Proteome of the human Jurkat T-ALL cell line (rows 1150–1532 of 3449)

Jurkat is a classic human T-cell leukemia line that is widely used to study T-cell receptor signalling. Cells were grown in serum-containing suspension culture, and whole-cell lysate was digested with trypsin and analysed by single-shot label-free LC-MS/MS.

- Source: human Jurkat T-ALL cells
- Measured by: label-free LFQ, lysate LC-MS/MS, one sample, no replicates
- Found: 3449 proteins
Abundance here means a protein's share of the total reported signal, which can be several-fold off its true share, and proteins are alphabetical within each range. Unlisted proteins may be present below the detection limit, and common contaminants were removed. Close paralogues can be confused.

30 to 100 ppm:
gene	protein name
AASDHPPT	L-aminoadipate-semialdehyde dehydrogenase-phosphopantetheinyl transferase
ABCD3	ATP-binding cassette sub-family D member 3
ABCF1	ATP-binding cassette sub-family F member 1
ABCF2	ATP-binding cassette sub-family F member 2
ACAA1	3-ketoacyl-CoA thiolase, peroxisomal
ACAA2	3-ketoacyl-CoA thiolase, mitochondrial
ACACA/ACACB	Acetyl-CoA carboxylase 1
ACADVL	Very long-chain specific acyl-CoA dehydrogenase, mitochondrial
ACBD3	Golgi resident protein GCP60
ACSL4	Long-chain-fatty-acid--CoA ligase 4
ADAM10	Disintegrin and metalloproteinase domain-containing protein 10
ADD1	Alpha-adducin
ADI1	Acireductone dioxygenase
ADK	Adenosine kinase
ADNP	Activity-dependent neuroprotector homeobox protein
ADPRS	ADP-ribosylhydrolase ARH3
AHCYL1	S-adenosylhomocysteine hydrolase-like protein 1
AHNAK	Neuroblast differentiation-associated protein AHNAK
ANKLE2	Ankyrin repeat and LEM domain-containing protein 2
ANKZF1	tRNA endonuclease ANKZF1
ANXA5	Annexin A5
AP1G1	AP-1 complex subunit gamma-1
AP2M1	AP-2 complex subunit mu
APPL1	DCC-interacting protein 13-alpha
ARF4	ADP-ribosylation factor 4
ARHGAP1	Rho GTPase-activating protein 1
ARL8A	ADP-ribosylation factor-like protein 8A
ARPC3	Actin-related protein 2/3 complex subunit 3
ARRB2	Beta-arrestin-2
ASF1A	Histone chaperone ASF1A
ATL3	Atlastin-3
ATOX1	Copper transport protein ATOX1
ATP5MG	ATP synthase F(0) complex subunit g, mitochondrial
ATP5MK	ATP synthase F(0) complex subunit k, mitochondrial
B2M	Beta-2-microglobulin
BCAS2	Pre-mRNA-splicing factor SPF27
BCAT2	Branched-chain-amino-acid aminotransferase, mitochondrial
BID	BH3-interacting domain death agonist
BOP1	Ribosome biogenesis protein BOP1
BTF3L4	Transcription factor BTF3 homolog 4
BYSL	Bystin
BZW2	eIF5-mimic protein 1
CA8	Carbonic anhydrase-related protein
CAPNS1/CAPNS2	Calpain small subunit 1
CARM1	Histone-arginine methyltransferase CARM1
CASP3	Caspase-3
CCDC124	Coiled-coil domain-containing protein 124
CD59	CD59 glycoprotein
CD81	CD81 antigen
CDK5	Cyclin-dependent kinase 5
CELF1	CUGBP Elav-like family member 1
CHCHD3	MICOS complex subunit MIC19
CHD1	Chromodomain-helicase-DNA-binding protein 1
CHMP4B	Charged multivesicular body protein 4b
CHTOP	Chromatin target of PRMT1 protein
CIAO1	Probable cytosolic iron-sulfur protein assembly protein CIAO1
CLINT1	Clathrin interactor 1
CLUH/PCDHAC2	Clustered mitochondria protein homolog
CMAS	N-acylneuraminate cytidylyltransferase
CMPK1	UMP-CMP kinase
COMT	Catechol O-methyltransferase
COPG2/PIGB	Coatomer subunit gamma-2
COPS5	COP9 signalosome complex subunit 5
COPZ1	Coatomer subunit zeta-1
CORO7/PAM16	Coronin-7
COX17	Cytochrome c oxidase copper chaperone
CPNE1	Copine-1
CPOX	Oxygen-dependent coproporphyrinogen-III oxidase, mitochondrial
CPSF1	Cleavage and polyadenylation specificity factor subunit 1
CPSF2	Cleavage and polyadenylation specificity factor subunit 2
CPSF3	Cleavage and polyadenylation specificity factor subunit 3
CPSF7	Cleavage and polyadenylation specificity factor subunit 7
CRYZ	Quinone oxidoreductase
CSTF1	Cleavage stimulation factor subunit 1
CYB5R3	NADH-cytochrome b5 reductase 3
CYCS	Cytochrome c
CZIB	CXXC motif containing zinc binding protein
DBI	Acyl-CoA-binding protein
DDT/DDTL	D-dopachrome decarboxylase
DDX24	ATP-dependent RNA helicase DDX24
DDX27	Probable ATP-dependent RNA helicase DDX27
DEF6	Differentially expressed in FDCP 6 homolog
DENR	Density-regulated protein
DFFA	DNA fragmentation factor subunit alpha
DHX30	ATP-dependent RNA helicase DHX30
DIABLO	Diablo IAP-binding mitochondrial protein
DIS3	Exosome complex exonuclease RRP44
DNAJB11	DnaJ homolog subfamily B member 11
DNAJC2	DnaJ homolog subfamily C member 2
DNPH1	5-hydroxymethyl-dUMP N-hydrolase
EBNA1BP2	Probable rRNA-processing protein EBP2
EBP	3-beta-hydroxysteroid-Delta(8),Delta(7)-isomerase
ECI2	Enoyl-CoA delta isomerase 2
EDF1	Endothelial differentiation-related factor 1
EFHD2/EFHD1	EF-hand domain-containing protein D2
EIF2B1	Translation initiation factor eIF2B subunit alpha
ELAC2	Zinc phosphodiesterase ELAC protein 2
ELOVL5	Very long chain fatty acid elongase 5
ELP1	Elongator complex protein 1
ENSA	Alpha-endosulfine
EPB41	Protein 4.1
EPHX2	Bifunctional epoxide hydrolase 2
ERAP1	Endoplasmic reticulum aminopeptidase 1
ERP44	Endoplasmic reticulum resident protein 44
ESYT1	Extended synaptotagmin-1
ETHE1	Persulfide dioxygenase ETHE1, mitochondrial
EXOSC10	Exosome complex component 10
FADS2	Acyl-CoA 6-desaturase
FAM120A/FAM120A2P	Constitutive coactivator of PPAR-gamma-like protein 1
FAM136A	Protein FAM136A
FANCI	Fanconi anemia group I protein
FHL1	Four and a half LIM domains protein 1
FIP1L1	Pre-mRNA 3'-end-processing factor FIP1
FKBP8	Peptidyl-prolyl cis-trans isomerase FKBP8
FLII	Protein flightless-1 homolog
GATAD2A	Transcriptional repressor p66-alpha
GCLC	Glutamate--cysteine ligase catalytic subunit
GET3	ATPase GET3
GFUS	GDP-L-fucose synthase
GMDS	GDP-mannose 4,6 dehydratase
GMPR2	GMP reductase 2
GNAI3/GNAO1/GNAT1/…	Guanine nucleotide-binding protein G(i) subunit alpha-3
GNAQ	Guanine nucleotide-binding protein G(q) subunit alpha
GNL1	Guanine nucleotide-binding protein-like 1
GNL3	Guanine nucleotide-binding protein-like 3
GNPNAT1	Glucosamine 6-phosphate N-acetyltransferase
GORASP2	Golgi reassembly-stacking protein 2
GPS1	COP9 signalosome complex subunit 1
GRSF1	G-rich sequence factor 1
GSK3B	Glycogen synthase kinase-3 beta
GSTM1/GSTM4	Glutathione S-transferase Mu 1
GTF2F2	General transcription factor IIF subunit 2
HBS1L	HBS1-like protein
HDGFL2	Hepatoma-derived growth factor-related protein 2
HDLBP	Vigilin
HEATR1	HEAT repeat-containing protein 1
HK2/HK3/HKDC1	Hexokinase-2
HMGCS1/HMGCS2	Hydroxymethylglutaryl-CoA synthase, cytoplasmic
HMGN1	Non-histone chromosomal protein HMG-14
HMGN2/HMGN3	Non-histone chromosomal protein HMG-17
HMOX2	Heme oxygenase 2
HNRNPH2	Heterogeneous nuclear ribonucleoprotein H2
HNRNPLL	Heterogeneous nuclear ribonucleoprotein L-like
HSDL2	Hydroxysteroid dehydrogenase-like protein 2
HSPA14	Heat shock 70 kDa protein 14
IDI1/IDI2	Isopentenyl-diphosphate Delta-isomerase 1
IGFBP2	Insulin-like growth factor-binding protein 2
IK	Protein Red
IMPA1	Inositol monophosphatase 1
IQGAP2	Ras GTPase-activating-like protein IQGAP2
IRF2BP2	Interferon regulatory factor 2-binding protein 2
ITGA4	Integrin alpha-4
ITPA	Inosine triphosphate pyrophosphatase
JPT2	Jupiter microtubule associated homolog 2
KIF11	Kinesin-like protein KIF11
KIF2A/KIF2B	Kinesin-like protein KIF2A
KIF2C	Kinesin-like protein KIF2C
KLC1	Kinesin light chain 1
KPNA3	Importin subunit alpha-4
KYAT3	Kynurenine--oxoglutarate transaminase 3
LAMP1	Lysosome-associated membrane glycoprotein 1
LIG3	DNA ligase 3
LMAN2	Vesicular integral-membrane protein VIP36
LRBA	Lipopolysaccharide-responsive and beige-like anchor protein
LSM14A	Protein LSM14 homolog A
LSM6	U6 snRNA-associated Sm-like protein LSm6
LSM8	U6 snRNA-associated Sm-like protein LSm8
LSS	Lanosterol synthase
LUC7L3	Luc7-like protein 3
LZIC	Protein LZIC
LZTFL1	Leucine zipper transcription factor-like protein 1
M6PR	Cation-dependent mannose-6-phosphate receptor
MACF1	Microtubule-actin cross-linking factor 1, isoforms 1/2/3/4/5
MAP1A	Microtubule-associated protein 1A
MAPRE2	Microtubule-associated protein RP/EB family member 2
MBNL1	Muscleblind-like protein 1
MDC1	Mediator of DNA damage checkpoint protein 1
MESD	LRP chaperone MESD
MFAP1	Microfibrillar-associated protein 1
MIX23	Protein MIX23
MLEC	Malectin
MRPL12	Large ribosomal subunit protein bL12m
MRPS22	Small ribosomal subunit protein mS22
MTCH2	Mitochondrial carrier homolog 2
MTHFD1L	Monofunctional C1-tetrahydrofolate synthase, mitochondrial
MYDGF	Myeloid-derived growth factor
NAA50	N-alpha-acetyltransferase 50
NAE1	NEDD8-activating enzyme E1 regulatory subunit
NAXE	NAD(P)H-hydrate epimerase
NCAPG	Condensin complex subunit 3
NCAPH	Condensin complex subunit 2
NCKAP1L	Nck-associated protein 1-like
NCLN	BOS complex subunit NCLN
NCOA5	Nuclear receptor coactivator 5
NDRG1	Protein NDRG1
NDRG3	Protein NDRG3
NDUFA4	Cytochrome c oxidase subunit NDUFA4
NDUFA5	NADH dehydrogenase [ubiquinone] 1 alpha subcomplex subunit 5
NDUFA8	NADH dehydrogenase [ubiquinone] 1 alpha subcomplex subunit 8
NDUFAB1	Acyl carrier protein, mitochondrial
NDUFB10	NADH dehydrogenase [ubiquinone] 1 beta subcomplex subunit 10
NDUFV1	NADH dehydrogenase [ubiquinone] flavoprotein 1, mitochondrial
NEDD4	E3 ubiquitin-protein ligase NEDD4
NHP2	H/ACA ribonucleoprotein complex subunit 2
NIP7	60S ribosome subunit biogenesis protein NIP7 homolog
NIT2	Omega-amidase NIT2
NMT1	Glycylpeptide N-tetradecanoyltransferase 1
NOC2L	Nucleolar complex protein 2 homolog
NOMO2/NOMO3	BOS complex subunit NOMO2
NOP14	Nucleolar protein 14
NOSIP	Nitric oxide synthase-interacting protein
NPM3	Nucleoplasmin-3
NRDC	Nardilysin
NUDCD1	NudC domain-containing protein 1
NUDT1	Oxidized purine nucleoside triphosphate hydrolase
NUP133	Nuclear pore complex protein Nup133
NUP153	Nuclear pore complex protein Nup153
NUP43	Nucleoporin Nup43
NUP54	Nucleoporin p54
NUP98	Nuclear pore complex protein Nup98-Nup96
NXF1	Nuclear RNA export factor 1
OAT	Ornithine aminotransferase, mitochondrial
P4HA1	Prolyl 4-hydroxylase subunit alpha-1
PACSIN2	Protein kinase C and casein kinase substrate in neurons protein 2
PAFAH1B2	Platelet-activating factor acetylhydrolase IB subunit alpha2
PBK	Lymphokine-activated killer T-cell-originated protein kinase
PCM1	Pericentriolar material 1 protein
PCNP	PEST proteolytic signal-containing nuclear protein
PDAP1	28 kDa heat- and acid-stable phosphoprotein
PDCD10	Programmed cell death protein 10
PDCD11	Protein RRP5 homolog
PDCD4	Programmed cell death protein 4
PDCD6	Programmed cell death protein 6
PDE12	2',5'-phosphodiesterase 12
PDS5B	Sister chromatid cohesion protein PDS5 homolog B
PELP1	Proline-, glutamic acid- and leucine-rich protein 1
PFN2	Profilin-2
PGLS	6-phosphogluconolactonase
PHPT1	14 kDa phosphohistidine phosphatase
PITHD1	PITH domain-containing protein 1
PLEC	Plectin
PMPCB	Mitochondrial-processing peptidase subunit beta
PNPT1	Polyribonucleotide nucleotidyltransferase 1, mitochondrial
POLD2	DNA polymerase delta subunit 2
POLDIP3	Polymerase delta-interacting protein 3
POLR2H	DNA-directed RNA polymerases I, II, and III subunit RPABC3
PPME1	Protein phosphatase methylesterase 1
PPP1CB	Serine/threonine-protein phosphatase PP1-beta catalytic subunit
PPP1R8	Nuclear inhibitor of protein phosphatase 1
PPP2R5D	Serine/threonine-protein phosphatase 2A 56 kDa regulatory subunit delta isoform
PPP4R2	Serine/threonine-protein phosphatase 4 regulatory subunit 2
PPP6R1	Serine/threonine-protein phosphatase 6 regulatory subunit 1
PPP6R3	Serine/threonine-protein phosphatase 6 regulatory subunit 3
PPT1	Palmitoyl-protein thioesterase 1
PRKRA	Interferon-inducible double-stranded RNA-dependent protein kinase activator A
PRP4K	Serine/threonine-protein kinase PRP4 homolog
PRPF3	U4/U6 small nuclear ribonucleoprotein Prp3
PRPF31	U4/U6 small nuclear ribonucleoprotein Prp31
PRPSAP2	Phosphoribosyl pyrophosphate synthase-associated protein 2
PRRC2C	Protein PRRC2C
PSMD5	26S proteasome non-ATPase regulatory subunit 5
PSMD9	26S proteasome non-ATPase regulatory subunit 9
PSMG1	Proteasome assembly chaperone 1
PTPA	Serine/threonine-protein phosphatase 2A activator
PTPN1	Tyrosine-protein phosphatase non-receptor type 1
PTPN11	Tyrosine-protein phosphatase non-receptor type 11
PWP2	Periodic tryptophan protein 2 homolog
PYCR1	Pyrroline-5-carboxylate reductase 1, mitochondrial
PYCR2	Pyrroline-5-carboxylate reductase 2
PYGB	Glycogen phosphorylase, brain form
QDPR	Dihydropteridine reductase
RAB2A	Ras-related protein Rab-2A
RAD21/RAD21L1	Double-strand-break repair protein rad21 homolog
RAD23A	UV excision repair protein RAD23 homolog A
RANBP3	Ran-binding protein 3
RANGAP1	Ran GTPase-activating protein 1
RBM10	RNA-binding protein 10
RBM17	Splicing factor 45
RBM26	RNA-binding protein 26
RCN2	Reticulocalbin-2
RDH11	Retinol dehydrogenase 11
RNASEH2B	Ribonuclease H2 subunit B
RNF20	E3 ubiquitin-protein ligase BRE1A
RPIA	Ribose-5-phosphate isomerase
RPRD1B	Regulation of nuclear pre-mRNA domain-containing protein 1B
RPS6KA3/RPS6KA6/MAST3/…	Ribosomal protein S6 kinase alpha-3
RRBP1/NIN	Ribosome-binding protein 1
RTF1	RNA polymerase-associated protein RTF1 homolog
SAMM50	Sorting and assembly machinery component 50 homolog
SCAMP3	Secretory carrier-associated membrane protein 3
SCCPDH	Saccharopine dehydrogenase-like oxidoreductase
SCFD1	Sec1 family domain-containing protein 1
SDF2L1	Stromal cell-derived factor 2-like protein 1
SDHB	Succinate dehydrogenase [ubiquinone] iron-sulfur subunit, mitochondrial
SEC16A	Protein transport protein Sec16A
SEC23B	Protein transport protein Sec23B
SEC61A1/SEC61A2	Protein transport protein Sec61 subunit alpha isoform 1
SEH1L	Nucleoporin SEH1
SERPINH1	Serpin H1
SF3B4	Splicing factor 3B subunit 4
SHMT1	Serine hydroxymethyltransferase, cytosolic
SKIC8	Superkiller complex protein 8
SLC16A1	Monocarboxylate transporter 1
SLC1A5	Neutral amino acid transporter B(0)
SMARCB1	SWI/SNF-related matrix-associated actin-dependent regulator of chromatin subfamily B member 1
SMARCC2	SWI/SNF complex subunit SMARCC2
SMARCD2	SWI/SNF-related matrix-associated actin-dependent regulator of chromatin subfamily D member 2
SMNDC1	Survival of motor neuron-related-splicing factor 30
SNRPB2	U2 small nuclear ribonucleoprotein B''
SNX3	Sorting nexin-3
SNX5	Sorting nexin-5
SNX6/SNX32	Sorting nexin-6
SRP54	Signal recognition particle subunit SRP54
SRRM1	Serine/arginine repetitive matrix protein 1
SRSF10/SRSF12	Serine/arginine-rich splicing factor 10
STAG2/STAG3	Cohesin subunit SA-2
STAM	Signal transducing adapter molecule 1
STAU1	Double-stranded RNA-binding protein Staufen homolog 1
STRBP	Spermatid perinuclear RNA-binding protein
STT3A	Dolichyl-diphosphooligosaccharide--protein glycosyltransferase subunit STT3A
SUCLA2	Succinate--CoA ligase [ADP-forming] subunit beta, mitochondrial
SUCLG2	Succinate--CoA ligase [GDP-forming] subunit beta, mitochondrial
SUPT6H	Transcription elongation factor SPT6
TBCD	Tubulin-specific chaperone D
TCF12/TCF4	Transcription factor 12
TERF2IP	Telomeric repeat-binding factor 2-interacting protein 1
TFG	Protein TFG
THEMIS	Protein THEMIS
THOP1	Thimet oligopeptidase
TICAM2/TMED7	TIR domain-containing adapter molecule 2
TIMM44	Mitochondrial import inner membrane translocase subunit TIM44
TIMM50	Mitochondrial import inner membrane translocase subunit TIM50
TIMM9	Mitochondrial import inner membrane translocase subunit Tim9
TIPRL	TIP41-like protein
TM9SF3	Transmembrane 9 superfamily member 3
TMEM109	Voltage-gated monoatomic cation channel TMEM109
TMEM33	Transmembrane protein 33
TNPO3	Transportin-3
TOMM22	Mitochondrial import receptor subunit TOM22 homolog
TOR1AIP1	Torsin-1A-interacting protein 1
TPD52L2	Tumor protein D54
TPX2	Targeting protein for Xklp2
TRAPPC3	Trafficking protein particle complex subunit 3
TRBC2/TRBC1	T cell receptor beta constant 2
TRMT10C	tRNA methyltransferase 10 homolog C
TSFM	Elongation factor Ts, mitochondrial
TSG101	Tumor susceptibility gene 101 protein
TSNAX	Translin-associated protein X
TSR1	Pre-rRNA-processing protein TSR1 homolog
TUBG1/TUBG2	Tubulin gamma-1 chain
TXLNA	Alpha-taxilin
TXNDC12	Thioredoxin domain-containing protein 12
UBA3	NEDD8-activating enzyme E1 catalytic subunit
UBA5	Ubiquitin-like modifier-activating enzyme 5
UBE2K	Ubiquitin-conjugating enzyme E2 K
UBE2M	NEDD8-conjugating enzyme Ubc12
UBE2O	(E3-independent) E2 ubiquitin-conjugating enzyme
UBE2V2	Ubiquitin-conjugating enzyme E2 variant 2
UBQLN4	Ubiquilin-4
UBR7	Putative E3 ubiquitin-protein ligase UBR7
UFC1	Ubiquitin-fold modifier-conjugating enzyme 1
UNC45A	Protein unc-45 homolog A
UQCRB	Cytochrome b-c1 complex subunit 7
UQCRFS1/UQCRFS1P1	Cytochrome b-c1 complex subunit Rieske, mitochondrial
UQCRH	Cytochrome b-c1 complex subunit 6, mitochondrial
USP10	Ubiquitin carboxyl-terminal hydrolase 10
USP39	Ubiquitin carboxyl-terminal hydrolase 39
VBP1	Prefoldin subunit 3
VCL	Vinculin
VPS26B	Vacuolar protein sorting-associated protein 26B
VPS29	Vacuolar protein sorting-associated protein 29
VPS4B	Vacuolar protein sorting-associated protein 4B
WBP11	WW domain-binding protein 11
WDR36	WD repeat-containing protein 36
XRCC1	DNA repair protein XRCC1
YLPM1	YLP motif-containing protein 1
YTHDF2	YTH domain-containing family protein 2
ZC3H15	Zinc finger CCCH domain-containing protein 15
ZC3HAV1L	Zinc finger CCCH-type antiviral protein 1-like
ZFR	Zinc finger RNA-binding protein
ZNF326	DBIRD complex subunit ZNF326
ZNF512	Zinc finger protein 512
ZNRD2	Protein ZNRD2